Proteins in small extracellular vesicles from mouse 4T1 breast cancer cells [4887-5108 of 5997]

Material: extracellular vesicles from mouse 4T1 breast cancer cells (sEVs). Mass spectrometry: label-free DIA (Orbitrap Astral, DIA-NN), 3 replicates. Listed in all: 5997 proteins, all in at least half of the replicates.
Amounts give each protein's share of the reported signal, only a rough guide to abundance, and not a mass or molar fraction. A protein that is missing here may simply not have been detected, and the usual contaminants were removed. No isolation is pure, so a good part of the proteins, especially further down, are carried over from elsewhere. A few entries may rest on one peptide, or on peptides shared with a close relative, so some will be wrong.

4887. Transcriptional coactivator YAP1 (Yap1) [5.6 ppm, known location: cytoplasm and nucleus]
4888. Mortality factor 4-like protein 2 (Morf4l2) [5.6 ppm, known location: nucleus]
4889. LanC-like protein 3 (Lancl3) [5.6 ppm]
4890. Ribosomal protein eL22-like 1 (Rpl22l1) [5.6 ppm]
4891. Kalirin (Kalrn) [5.6 ppm, known location: cytoplasm and cytoskeleton]
4892. Fizzy-related protein homolog (Fzr1) [5.6 ppm]
4893. Glucocorticoid receptor (Nr3c1) [5.6 ppm, known location: cytoplasm and nucleus]
4894. Transmembrane protein 256 (Tmem256) [5.6 ppm, known location: membrane]
4895. Biogenesis of lysosome-related organelles complex 1 subunit 5 (Bloc1s5) [5.6 ppm]
4896. 40-kDa huntingtin-associated protein (F8a1) [5.6 ppm, known location: cytoplasm and nucleus]
4897. Osteomodulin (Omd) [5.6 ppm, known location: secreted and extracellular space]
4898. MORC family CW-type zinc finger protein 3 (Morc3) [5.6 ppm, known location: nucleus and nucleoplasm]
4899. ER membrane protein complex subunit 2 (Emc2) [5.6 ppm, known location: endoplasmic reticulum]
4900. Mucin-4 (Muc4) [5.6 ppm, known location: cell membrane and secreted]
4901. Cytoplasmic 60S subunit biogenesis factor ZNF622 (Znf622) [5.5 ppm, known location: cytoplasm and nucleus]
4902. G-patch domain and KOW motifs-containing protein (Gpkow) [5.5 ppm, known location: nucleus]
4903. Protein canopy homolog 3 (Cnpy3) [5.5 ppm, known location: endoplasmic reticulum]
4904. Histone deacetylase complex subunit SAP130 (Sap130) [5.5 ppm, known location: nucleus]
4905. Retinol-binding protein 1 (Rbp1) [5.5 ppm, known location: cytoplasm and lipid droplet]
4906. tRNA (adenine(58)-N(1))-methyltransferase catalytic subunit TRMT61A (Trmt61a) [5.5 ppm, known location: nucleus]
4907. Enoyl-CoA hydratase, mitochondrial (Echs1) [5.5 ppm, known location: mitochondrion]
4908. Transmembrane protein 150A (Tmem150a) [5.5 ppm, known location: cell membrane]
4909. Very long-chain specific acyl-CoA dehydrogenase, mitochondrial (Acadvl) [5.5 ppm, known location: mitochondrion]
4910. Prolyl endopeptidase FAP (Fap) [5.5 ppm, known location: cell surface and cell membrane]
4911. BAG family molecular chaperone regulator 1 (Bag1) [5.5 ppm, known location: nucleus and cytoplasm]
4912. Biogenesis of lysosome-related organelles complex 1 subunit 4 (Bloc1s4) [5.5 ppm, known location: cytoplasm]
4913. Ras-related protein Rab-43 (Rab43) [5.5 ppm, known location: cytoplasmic vesicle and phagosome]
4914. Kinesin-like protein KIF15 (Kif15) [5.5 ppm, known location: cytoplasm and cytoskeleton]
4915. TRAF-type zinc finger domain-containing protein 1 (Trafd1) [5.5 ppm]
4916. Protein O-mannosyl-transferase TMTC3 (Tmtc3) [5.5 ppm, known location: membrane and endoplasmic reticulum]
4917. Zinc finger Ran-binding domain-containing protein 2 (Zranb2) [5.5 ppm, known location: nucleus]
4918. Nucleoside diphosphate kinase 6 (Nme6) [5.5 ppm]
4919. Ribonucleoside-diphosphate reductase subunit M2 B (Rrm2b) [5.5 ppm, known location: cytoplasm and nucleus]
4920. Alpha-L-iduronidase (Idua) [5.5 ppm, known location: lysosome]
4921. Leucine-rich repeat and WD repeat-containing protein 1 (LRWD1) [5.5 ppm, known location: nucleus and chromosome]
4922. EGF domain-specific O-linked N-acetylglucosamine transferase (Eogt) [5.5 ppm, known location: endoplasmic reticulum]
4923. Probable ATP-dependent RNA helicase DDX49 (Ddx49) [5.5 ppm, known location: nucleus and nucleolus]
4924. DNA-directed RNA polymerase III subunit RPC6 (Polr3f) [5.5 ppm, known location: nucleus]
4925. Vesicle transport protein SEC20 (Bnip1) [5.5 ppm, known location: endoplasmic reticulum and mitochondrion]
4926. RING-box protein 2 (Rnf7) [5.4 ppm, known location: cytoplasm and nucleus]
4927. Hippocampus abundant transcript-like protein 1 (Mfsd14b) [5.4 ppm, known location: membrane]
4928. Protein-arginine deiminase type-3 (Padi3) [5.4 ppm, known location: cytoplasm]
4929. Protein C-mannosyl-transferase DPY19L1 (Dpy19l1) [5.4 ppm, known location: endoplasmic reticulum]
4930. Transcription initiation factor IIA subunit 2 (Gtf2a2) [5.4 ppm, known location: nucleus]
4931. Nondiscriminating glutamyl-tRNA synthetase EARS2, mitochondrial (Ears2) [5.4 ppm, known location: mitochondrion]
4932. NADH dehydrogenase [ubiquinone] 1 alpha subcomplex subunit 2 (Ndufa2) [5.4 ppm, known location: mitochondrion]
4933. Fructose-2,6-bisphosphatase TIGAR (Tigar) [5.4 ppm, known location: cytoplasm and nucleus]
4934. CCAAT/enhancer-binding protein beta (Cebpb) [5.4 ppm, known location: nucleus and cytoplasm]
4935. Serum paraoxonase/lactonase 3 (Pon3) [5.4 ppm, known location: secreted and extracellular space]
4936. 5-formyltetrahydrofolate cyclo-ligase (Mthfs) [5.4 ppm, known location: cytoplasm]
4937. Protein PRRC2A (Prrc2a) [5.4 ppm, known location: cytoplasm and nucleus]
4938. Polycystin-2 (Pkd2) [5.4 ppm, known location: cell projection and cilium membrane]
4939. Condensin-2 complex subunit H2 (Ncaph2) [5.4 ppm, known location: nucleus]
4940. Rab11 family-interacting protein 5 (Rab11fip5) [5.4 ppm, known location: cytoplasm and recycling endosome membrane]
4941. BCL2/adenovirus E1B 19 kDa protein-interacting protein 3 (Bnip3) [5.4 ppm, known location: mitochondrion]
4942. Methylthioribulose-1-phosphate dehydratase (Apip) [5.4 ppm, known location: cytoplasm]
4943. Phosphatidylinositol 3,4,5-trisphosphate 3-phosphatase and dual-specificity protein phosphatase PTEN (Pten) [5.4 ppm, known location: cytoplasm and nucleus]
4944. Sterol regulatory element-binding protein cleavage-activating protein (Scap) [5.4 ppm, known location: endoplasmic reticulum and Golgi]
4945. RAD50-interacting protein 1 (Rint1) [5.4 ppm, known location: cytoplasm and endoplasmic reticulum]
4946. Regulator of microtubule dynamics protein 3 (Rmdn3) [5.4 ppm, known location: mitochondrion and cytoplasm]
4947. Poly(A) RNA polymerase, mitochondrial (Mtpap) [5.4 ppm, known location: cytoplasm and mitochondrion]
4948. Nuclear cap-binding protein subunit 2 (Ncbp2) [5.4 ppm, known location: nucleus and cytoplasm]
4949. TSC22 domain family protein 4 (Tsc22d4) [5.3 ppm, known location: nucleus and cytoplasm]
4950. Leptin receptor overlapping transcript-like 1 (Leprotl1) [5.3 ppm, known location: membrane]
4951. Etoposide-induced protein 2.4 (Ei24) [5.3 ppm, known location: nucleus and cytoplasm]
4952. Poly [ADP-ribose] polymerase 2 (Parp2) [5.3 ppm, known location: nucleus and chromosome]
4953. Ankyrin repeat and BTB/POZ domain-containing protein 2 (Abtb2) [5.3 ppm]
4954. Serine hydrolase-like protein (Serhl) [5.3 ppm, known location: cytoplasm and perinuclear region]
4955. CDKN2A-interacting protein (Cdkn2aip) [5.3 ppm, known location: nucleus and nucleoplasm]
4956. Histone H3.3C (H3-5) [5.3 ppm, known location: nucleus and chromosome]
4957. Protein disulfide-isomerase A5 (Pdia5) [5.3 ppm, known location: endoplasmic reticulum]
4958. Telomere length regulation protein TEL2 homolog (Telo2) [5.3 ppm, known location: cytoplasm and membrane]
4959. Large ribosomal subunit protein mL45 (Mrpl45) [5.3 ppm, known location: mitochondrion]
4960. Mannose-6-phosphate isomerase (Mpi) [5.3 ppm, known location: cytoplasm]
4961. FYVE, RhoGEF and PH domain-containing protein 3 (Fgd3) [5.3 ppm, known location: cytoplasm and cytoskeleton]
4962. Tyrosine-protein phosphatase non-receptor type 2 (Ptpn2) [5.3 ppm, known location: endoplasmic reticulum and nucleus]
4963. Secretion-regulating guanine nucleotide exchange factor (Sergef) [5.3 ppm, known location: cytoplasm and nucleus]
4964. TRPM8 channel-associated factor 1 (Tcaf1) [5.3 ppm, known location: cell membrane]
4965. Nuclear receptor coactivator 4 (Ncoa4) [5.3 ppm, known location: cytoplasmic vesicle and autophagosome]
4966. Cytidine deaminase (Cda) [5.3 ppm]
4967. N-lysine methyltransferase SMYD2 (Smyd2) [5.3 ppm, known location: cytoplasm and cytosol]
4968. Endoplasmic reticulum aminopeptidase 1 (Erap1) [5.3 ppm, known location: endoplasmic reticulum]
4969. Semaphorin-7A (Sema7a) [5.3 ppm, known location: cell membrane]
4970. Nuclear receptor 2C2-associated protein (Nr2c2ap) [5.3 ppm, known location: nucleus]
4971. Protein polybromo-1 (Pbrm1) [5.3 ppm, known location: nucleus]
4972. Membrane-associated guanylate kinase, WW and PDZ domain-containing protein 3 (Magi3) [5.3 ppm, known location: cell membrane and cell junction]
4973. C-Jun-amino-terminal kinase-interacting protein 3 (Mapk8ip3) [5.3 ppm, known location: cytoplasm and Golgi]
4974. Structural maintenance of chromosomes protein 6 (Smc6) [5.3 ppm, known location: nucleus and chromosome]
4975. H/ACA ribonucleoprotein complex non-core subunit NAF1 (Naf1) [5.3 ppm, known location: cytoplasm and nucleus]
4976. Transmembrane gamma-carboxyglutamic acid protein 4 (Prrg4) [5.3 ppm, known location: endoplasmic reticulum and cell membrane]
4977. Chromatin-remodeling ATPase INO80 (Ino80) [5.3 ppm, known location: cytoplasm and nucleus]
4978. Protein FAM83H (Fam83h) [5.3 ppm, known location: cytoplasm and cytoskeleton]
4979. Rotatin (Rttn) [5.2 ppm, known location: cytoplasm and cytoskeleton]
4980. Regulation of nuclear pre-mRNA domain-containing protein 1A (Rprd1a) [5.2 ppm, known location: nucleus]
4981. Constitutive coactivator of peroxisome proliferator-activated receptor gamma (Fam120b) [5.2 ppm, known location: nucleus]
4982. Phosphatidylinositol-3,5-bisphosphate 3-phosphatase MTMR6 (Mtmr6) [5.2 ppm, known location: cytoplasm and endoplasmic reticulum]
4983. Integrator complex subunit 15 (Ints15) [5.2 ppm, known location: nucleus and chromosome]
4984. BCL2/adenovirus E1B 19 kDa protein-interacting protein 3-like (Bnip3l) [5.2 ppm, known location: nucleus and endoplasmic reticulum]
4985. Pleckstrin homology domain-containing family G member 3 (Plekhg3) [5.2 ppm, known location: cytoplasm and cytoskeleton]
4986. Ceramide synthase 5 (Cers5) [5.2 ppm, known location: endoplasmic reticulum]
4987. Wolframin (Wfs1) [5.2 ppm, known location: endoplasmic reticulum and cytoplasmic vesicle]
4988. Phytanoyl-CoA hydroxylase-interacting protein (Phyhip) [5.2 ppm]
4989. Branched-chain-amino-acid aminotransferase, mitochondrial (Bcat2) [5.2 ppm, known location: mitochondrion]
4990. 28S rRNA (uridine-N(3))-methyltransferase (Spout1) [5.2 ppm, known location: cytoplasm and cytoskeleton]
4991. NADH dehydrogenase [ubiquinone] 1 alpha subcomplex subunit 12 (Ndufa12) [5.2 ppm, known location: mitochondrion]
4992. GPI ethanolamine phosphate transferase 1 (Pign) [5.2 ppm, known location: endoplasmic reticulum]
4993. ATPase WRNIP1 (Wrnip1) [5.2 ppm, known location: nucleus and cytoplasm]
4994. Solute carrier family 35 member G1 (Slc35g1) [5.2 ppm, known location: cell membrane and endoplasmic reticulum]
4995. Scavenger receptor class A member 5 (Scara5) [5.2 ppm, known location: cell membrane]
4996. Serine/threonine-protein phosphatase CPPED1 (Cpped1) [5.2 ppm, known location: cytoplasm]
4997. PH domain leucine-rich repeat-containing protein phosphatase 1 (Phlpp1) [5.2 ppm, known location: cytoplasm and membrane]
4998. Histidine ammonia-lyase (Hal) [5.1 ppm]
4999. Actin-related protein 5 (Actr5) [5.1 ppm, known location: nucleus]
5000. ATP-binding cassette sub-family D member 3 (Abcd3) [5.1 ppm, known location: peroxisome]
5001. Indian hedgehog protein (Ihh) [5.1 ppm, known location: cell membrane and endoplasmic reticulum]
5002. Ankyrin repeat and MYND domain-containing protein 2 (Ankmy2) [5.1 ppm, known location: cell projection and cilium]
5003. HSPB1-associated protein 1 (Hspbap1) [5.1 ppm, known location: cytoplasm]
5004. Brefeldin A-inhibited guanine nucleotide-exchange protein 2 (Arfgef2) [5.1 ppm, known location: cytoplasm and membrane]
5005. Mucolipin-1 (Mcoln1) [5.1 ppm, known location: late endosome membrane and lysosome]
5006. Telomeric repeat-binding factor 1 (Terf1) [5.1 ppm, known location: nucleus and chromosome]
5007. Parafibromin (Cdc73) [5.1 ppm, known location: nucleus]
5008. Coiled-coil domain-containing protein 85C (Ccdc85c) [5.1 ppm, known location: cell junction and tight junction]
5009. YTH domain-containing family protein 1 (Ythdf1) [5.1 ppm, known location: cytoplasm and p-body]
5010. Glutathione hydrolase 1 proenzyme (Ggt1) [5.1 ppm, known location: cell membrane]
5011. Rho GTPase-activating protein 42 (Arhgap42) [5.1 ppm]
5012. Glutamine amidotransferase-like class 1 domain-containing protein 3, mitochondrial (Gatd3) [5.1 ppm, known location: mitochondrion]
5013. GPI-anchor transamidase (Pigk) [5.1 ppm, known location: endoplasmic reticulum]
5014. p53 and DNA damage-regulated protein 1 (Pdrg1) [5.1 ppm, known location: cytoplasm]
5015. Serine/threonine-protein kinase 4 (Stk4) [5.1 ppm, known location: cytoplasm and nucleus]
5016. Leucine-rich repeat and immunoglobulin-like domain-containing nogo receptor-interacting protein 3 (Lingo3) [5.1 ppm, known location: membrane]
5017. General transcription factor IIF subunit 1 (Gtf2f1) [5.1 ppm, known location: nucleus]
5018. Lysophosphatidylserine lipase ABHD12 (Abhd12) [5.1 ppm, known location: endoplasmic reticulum and mitochondrion]
5019. TM2 domain-containing protein 2 (Tm2d2) [5.1 ppm, known location: membrane]
5020. Iron-responsive element-binding protein 2 (Ireb2) [5.1 ppm, known location: cytoplasm]
5021. Lysosomal acid lipase/cholesteryl ester hydrolase (Lipa) [5 ppm, known location: lysosome]
5022. Mitochondrial import inner membrane translocase subunit TIM16 (Pam16) [5 ppm, known location: mitochondrion]
5023. CXXC-type zinc finger protein 1 (Cxxc1) [5 ppm, known location: nucleus]
5024. Borealin (Cdca8) [5 ppm, known location: nucleus and nucleolus]
5025. Sharpin (Sharpin) [5 ppm, known location: cytoplasm and cytosol]
5026. Leukocyte elastase inhibitor B (Serpinb1b) [5 ppm, known location: cytoplasm]
5027. WAP four-disulfide core domain protein 2 (Wfdc2) [5 ppm, known location: secreted]
5028. Bromodomain-containing protein 2 (Brd2) [5 ppm, known location: nucleus and chromosome]
5029. Chondroitin sulfate N-acetylgalactosaminyltransferase 2 (Csgalnact2) [5 ppm, known location: Golgi]
5030. General transcription and DNA repair factor IIH helicase subunit XPD (Ercc2) [5 ppm, known location: nucleus and cytoplasm]
5031. Endoplasmic reticulum transmembrane helix translocase (Atp13a1) [5 ppm, known location: endoplasmic reticulum]
5032. Protein kinase C epsilon type (Prkce) [5 ppm, known location: cytoplasm and cytoskeleton]
5033. Multiple PDZ domain protein (Mpdz) [5 ppm, known location: cell membrane and apical cell membrane]
5034. Coiled-coil domain-containing protein 102A (Ccdc102a) [5 ppm]
5035. Major facilitator superfamily domain-containing protein 6 (Mfsd6) [5 ppm, known location: membrane]
5036. Type II inositol 1,4,5-trisphosphate 5-phosphatase (Inpp5b) [5 ppm, known location: cytoplasm and cytosol]
5037. Beta-1,4-galactosyltransferase 7 (B4galt7) [5 ppm, known location: Golgi]
5038. Uncharacterized protein C6orf47 homolog (D17h6s53e) [5 ppm]
5039. T-cell surface glycoprotein CD5 (Cd5) [5 ppm, known location: cell membrane]
5040. Protein diaphanous homolog 2 (Diaph2) [5 ppm]
5041. Poly(rC)-binding protein 3 (Pcbp3) [5 ppm, known location: cytoplasm]
5042. Iron-sulfur clusters transporter ABCB7, mitochondrial (Abcb7) [5 ppm, known location: mitochondrion]
5043. Oxaloacetate tautomerase Fahd2a, mitochondrial (Fahd2a) [5 ppm, known location: mitochondrion]
5044. RAC-gamma serine/threonine-protein kinase (Akt3) [4.9 ppm, known location: nucleus and cytoplasm]
5045. Adhesion G protein-coupled receptor L1 (Adgrl1) [4.9 ppm, known location: cell membrane and cell projection]
5046. Cytochrome b-245 chaperone 1 (Cybc1) [4.9 ppm, known location: endoplasmic reticulum]
5047. E3 ubiquitin-protein ligase DZIP3 (Dzip3) [4.9 ppm, known location: cytoplasm]
5048. RNA-binding protein 26 (Rbm26) [4.9 ppm]
5049. Protein SSXT (Ss18) [4.9 ppm, known location: nucleus]
5050. UPF0235 protein C15orf40 homolog (Q9CRC3) [4.9 ppm]
5051. Mothers against decapentaplegic homolog 2 (Smad2) [4.9 ppm, known location: cytoplasm and nucleus]
5052. Profilin-3 (Pfn3) [4.9 ppm, known location: cytoplasm and cytoskeleton]
5053. WD repeat-containing protein 76 (Wdr76) [4.9 ppm]
5054. GDP-fucose protein O-fucosyltransferase 1 (Pofut1) [4.9 ppm, known location: endoplasmic reticulum]
5055. Protein ABHD14A (Abhd14a) [4.9 ppm, known location: cytoplasm and membrane]
5056. Actin-related protein 6 (Actr6) [4.9 ppm, known location: cytoplasm and cytoskeleton]
5057. Inhibitor of nuclear factor kappa-B kinase subunit epsilon (Ikbke) [4.9 ppm, known location: cytoplasm and nucleus]
5058. Mitochondrial import inner membrane translocase subunit Tim8 B (Timm8b) [4.9 ppm, known location: mitochondrion]
5059. tRNA (guanine(27)-N(2))-dimethyltransferase (Trmt1l) [4.9 ppm, known location: nucleus and nucleolus]
5060. Isoleucine--tRNA ligase, mitochondrial (Iars2) [4.9 ppm, known location: mitochondrion]
5061. ALS2 C-terminal-like protein (Als2cl) [4.9 ppm, known location: cytoplasm]
5062. DnaJ homolog subfamily C member 17 (Dnajc17) [4.9 ppm, known location: cytoplasm and nucleus]
5063. HAUS augmin-like complex subunit 8 (Haus8) [4.9 ppm, known location: cytoplasm and cytoskeleton]
5064. Prostaglandin reductase-3 (Ptgr3) [4.9 ppm, known location: peroxisome]
5065. BCL2/adenovirus E1B 19 kDa protein-interacting protein 2 (Bnip2) [4.9 ppm, known location: cytoplasm and perinuclear region]
5066. Sorting nexin-8 (Snx8) [4.9 ppm, known location: early endosome membrane]
5067. Myosin light chain 6B (Myl6b) [4.9 ppm]
5068. Mitofusin-1 (Mfn1) [4.8 ppm, known location: mitochondrion]
5069. Malonate--CoA ligase ACSF3, mitochondrial (Acsf3) [4.8 ppm, known location: mitochondrion]
5070. Alkyldihydroxyacetonephosphate synthase, peroxisomal (Agps) [4.8 ppm, known location: peroxisome]
5071. Mitochondrial inner membrane m-AAA protease component AFG3L2 (Afg3l2) [4.8 ppm, known location: mitochondrion]
5072. Protein phosphatase inhibitor 2 (Ppp1r2) [4.8 ppm]
5073. Regulation of nuclear pre-mRNA domain-containing protein 2 (Rprd2) [4.8 ppm]
5074. Biogenesis of lysosome-related organelles complex 1 subunit 2 (Bloc1s2) [4.8 ppm, known location: cytoplasm and cytoskeleton]
5075. Nuclear factor 1 C-type (Nfic) [4.8 ppm, known location: nucleus]
5076. Rho GTPase-activating protein 8 (Arhgap8) [4.8 ppm]
5077. KICSTOR complex protein SZT2 (Szt2) [4.8 ppm, known location: lysosome and peroxisome]
5078. Nonsense-mediated mRNA decay factor SMG9 (Smg9) [4.8 ppm]
5079. Protein S100-A6 (S100a6) [4.8 ppm, known location: nucleus and cytoplasm]
5080. Dolichol-phosphate mannosyltransferase subunit 3 (Dpm3) [4.8 ppm, known location: endoplasmic reticulum]
5081. DnaJ homolog subfamily B member 9 (Dnajb9) [4.8 ppm, known location: endoplasmic reticulum]
5082. Tetratricopeptide repeat protein 5 (Ttc5) [4.8 ppm, known location: nucleus and cytoplasm]
5083. F-box/LRR-repeat protein 8 (Fbxl8) [4.8 ppm]
5084. E3 ubiquitin-protein ligase MARCHF8 (Marchf8) [4.8 ppm, known location: Golgi and endoplasmic reticulum]
5085. Ubiquitin carboxyl-terminal hydrolase 34 (Usp34) [4.8 ppm]
5086. MAP7 domain-containing protein 1 (Map7d1) [4.8 ppm, known location: cytoplasm and cytoskeleton]
5087. Protein zer-1 homolog (Zer1) [4.8 ppm]
5088. Nucleolar protein 10 (Nol10) [4.8 ppm, known location: nucleus and nucleolus]
5089. GPI-anchor transamidase component PIGT (Pigt) [4.8 ppm, known location: endoplasmic reticulum]
5090. Nuclear cap-binding protein subunit 3 (Ncbp3) [4.8 ppm, known location: nucleus and cytoplasm]
5091. Methylglutaconyl-CoA hydratase, mitochondrial (Auh) [4.8 ppm, known location: mitochondrion]
5092. Neuron navigator 1 (Nav1) [4.8 ppm, known location: cytoplasm and cytoskeleton]
5093. Polyribonucleotide nucleotidyltransferase 1, mitochondrial (Pnpt1) [4.8 ppm, known location: cytoplasm and mitochondrion]
5094. Segment polarity protein dishevelled homolog DVL-2 (Dvl2) [4.7 ppm, known location: cell membrane and cytoplasm]
5095. COMM domain-containing protein 8 (Commd8) [4.7 ppm, known location: cytoplasm and nucleus]
5096. Uridine-cytidine kinase 1 (Uck1) [4.7 ppm]
5097. Lysine-specific demethylase 3B (Kdm3b) [4.7 ppm, known location: nucleus]
5098. Protein SON (Son) [4.7 ppm, known location: nucleus]
5099. TBC1 domain family member 23 (Tbc1d23) [4.7 ppm, known location: Golgi and cytoplasmic vesicle]
5100. Autophagy-related protein 2 homolog B (Atg2b) [4.7 ppm, known location: preautophagosomal structure membrane and lipid droplet]
5101. Protein C1orf43 homolog (Q8R092) [4.7 ppm, known location: membrane and Golgi]
5102. Sphingolipid delta(4)-desaturase DES1 (Degs1) [4.7 ppm, known location: mitochondrion and endoplasmic reticulum]
5103. Zinc finger HIT domain-containing protein 2 (Znhit2) [4.7 ppm]
5104. Kinesin-like protein KIF22 (Kif22) [4.7 ppm, known location: nucleus and cytoplasm]
5105. E3 ubiquitin-protein ligase TRIM65 (Trim65) [4.7 ppm, known location: cytoplasm]
5106. SUN domain-containing protein 1 (Sun1) [4.7 ppm, known location: nucleus and cytoplasmic vesicle]
5107. Hyaluronan mediated motility receptor (Hmmr) [4.7 ppm, known location: cell surface and cytoplasm]
5108. Signal peptidase complex catalytic subunit SEC11C (Sec11c) [4.7 ppm, known location: endoplasmic reticulum]